# Nr2f2, COUP transcription factor 2 in Mus musculus

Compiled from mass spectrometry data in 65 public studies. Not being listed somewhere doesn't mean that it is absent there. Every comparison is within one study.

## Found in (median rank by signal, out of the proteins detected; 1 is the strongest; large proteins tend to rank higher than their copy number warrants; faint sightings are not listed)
  mesangial cells  #1400 of 3500 (1 study)
  ovary  #3000 of 6900 (2 studies, 2300 to 3700)
  kidney glomerulus  #3500 of 8800 (1 study)
  sciatic nerve  #3200 of 7000 (3 studies, 2900 to 3300)
  kidney  #3200 of 6700 (8 studies, middle half 2400 to 4100)
  CLU177 cells  #2500 of 4100 (1 study)
  tenocytes  #3100 of 6200 (1 study)
  NIH-3T3 cells  #3400 of 6800 (3 studies, 1900 to 3700)
  somites  #3600 of 7500 (1 study)
  stomach  #3700 of 7700 (3 studies, 3000 to 4600)
  glomeruli  #4300 of 9700 (1 study)
  dorsal root ganglion  #4100 of 8800 (2 studies, 3600 to 4500)
  embryo head  #3700 of 7400 (1 study)
  testis  #4100 of 8900 (2 studies, 2400 to 5800)
  embryonic fibroblasts  #3700 of 6900 (7 studies, 2400 to 5600)
  gastric epithelial cells  #3000 of 4400 (1 study)
  glomerulus  #3600 of 6200 (2 studies, 2600 to 4500)
  aorta  #3200 of 4800 (1 study)
  retinal progenitor cells  #3300 of 4700 (1 study)
  colon epithelial cells  #4400 of 7700 (1 study)
  lung  #4700 of 8200 (6 studies, 2600 to 5200)
  liver  #4200 of 6500 (7 studies, 3400 to 5100)
  thoracic aorta  #4600 of 7900 (1 study)
  ML-1 cells  #4500 of 7000 (1 study)
  B16-F10 cells  #4700 of 7400 (1 study)
  anterior presomitic mesoderm  #4900 of 7500 (1 study)
  thalamus  #5400 of 8800 (1 study)
  primary neurons  #5500 of 9200 (1 study)
  fibroblasts  #5400 of 7900 (1 study)
  spleen  #5400 of 7900 (2 studies, 5100 to 5800)
  hepatoma cells  #5900 of 8600 (1 study)

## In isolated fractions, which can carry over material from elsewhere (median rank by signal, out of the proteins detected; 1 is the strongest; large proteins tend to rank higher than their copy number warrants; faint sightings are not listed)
  early differentiated embryonic stem cells, chromatin  #610 of 4200 (1 study)

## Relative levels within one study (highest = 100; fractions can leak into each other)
  mesangial cells 100, podocytes 32, glomerular endothelial cells 12
  fractions of neural stem cells: nucleus 100, whole 30, cytosol 10
  somites 100, anterior presomitic mesoderm 27, posterior presomitic mesoderm 6

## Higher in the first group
  Compound 27 Elovl1 inhibitor (5 days) vs vehicle — cytoplasmic fraction of bone marrow cells from INR leukemic mice co-cultured with bone marrow endothelial cells — 2.3× (n=3)
  wild-type C. rodentium-attached cells (6 dpi) vs uninfected — EpCAM+ colonic epithelial cells sorted from distal colon of C57BL/6 mice — 2.5× (n=3)
  CRM12 C. rodentium-attached cells (6 dpi) vs uninfected — EpCAM+ colonic epithelial cells sorted from distal colon of C57BL/6 mice — 1.9× (n=3)
  C. rodentium-attached vs non-attached cells, wild-type infection at 6 dpi — EpCAM+ colonic epithelial cells sorted from distal colon of C57BL/6 mice — 1.3× (n=3)
  120 h vs 0 h — mouse embryonic stem cell-derived gastruloids — quantified only in 120 h (n=3)
  wild-type Citrobacter rodentium infection vs uninfected — intestinal epithelial cells isolated from the colon of mice — 1.5× (n=2)

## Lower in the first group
  4 weeks vs 1 week of age — brain of C57BL/6J mice — 3.1× (n=9)
  day 3 vs day 0 of reprogramming, wild-type — mouse embryonic fibroblasts and early iPSC colonies during reprogramming with Yamanaka factors — 2.5× (n=3)
  day 3 vs day 0 of reprogramming, CYLD-deficient — mouse embryonic fibroblasts and early iPSC colonies during reprogramming with Yamanaka factors — 2× (n=3)
  1.5 mM IMT (48 h) vs untreated control — mouse embryonic fibroblasts — quantified only in control siRNA (n=4)
  6-AN/Cys@ZIF-8 (24 h) vs untreated — mouse Hepa1-6 hepatoma cells — 2.2× (n=4)
  4 weeks vs 1 week of age — kidney of C57BL/6J mice — 2.7× (n=10)
  Ndufs4 knockout vs non-targeting control — allograft tumors of mouse melanoma cells grown in C57BL/6 mice — 1.4× (n=4)

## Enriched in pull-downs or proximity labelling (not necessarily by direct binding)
  PROX1 pull-down vs control IgG — anti-PROX1 and control IgG chromatin pull-downs from crosslinked nuclear extracts of liver of adult C57BL/6N mice — 2.6× (n=4)

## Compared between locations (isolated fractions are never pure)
  dorsal spinal cord vs dorsal root ganglia — Mus musculus — quantified only in DRG (n=6)
  mesangial cells vs endothelial cells — Mus musculus — 8× higher (n=5)
  nucleus vs whole cell input — mouse neural stem cells — 3.1× higher (n=4)
  nucleus vs cytosol — mouse neural stem cells — 9.5× higher (n=4)
  somites vs anterior PSM at timepoint 1 — Mus musculus — 3.6× higher (n=4)
  somites vs anterior PSM at timepoint 2 — Mus musculus — 3.1× higher (n=4)